Title: BCCIP – BRCA2 and CDKN1A interacting protein in Sus scrofa [ENSSSCP00000011453]

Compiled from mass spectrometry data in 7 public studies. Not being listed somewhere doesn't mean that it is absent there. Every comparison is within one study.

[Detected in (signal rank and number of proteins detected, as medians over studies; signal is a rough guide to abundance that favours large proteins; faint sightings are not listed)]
peripheral blood mononuclear cells — rank 1900 of 2800 (1 study)
pancreatic ductal organoids — rank 3500 of 8300 (1 study)
longissimus dorsi muscle — rank 2800 of 5100 (1 study)
pancreas — rank 3300 of 6500 (2 studies, 2700 to 3900)
liver — rank 3400 of 5600 (1 study)
right ventricle — rank 3200 of 5000 (1 study)
left atrium — rank 3600 of 5200 (1 study)

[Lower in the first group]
longissimus dorsi muscle of large-body Lijiang pigs; 6 months vs 0 months old, large-body Lijiang pigs: 3.1-fold (n=3)